== PRPH IF rod domain-containing protein, Cavia porcellus ==

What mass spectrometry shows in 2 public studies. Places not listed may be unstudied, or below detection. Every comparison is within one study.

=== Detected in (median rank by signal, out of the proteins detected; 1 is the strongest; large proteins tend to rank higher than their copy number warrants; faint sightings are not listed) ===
- sclera: no. 210 of 6100 (1 study)
- choroid: no. 1100 of 6700 (1 study)

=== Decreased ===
- aortic constriction plus isoproterenol heart failure vs sham control — left ventricle free wall of guinea pig hearts — 1.4-fold (n=4)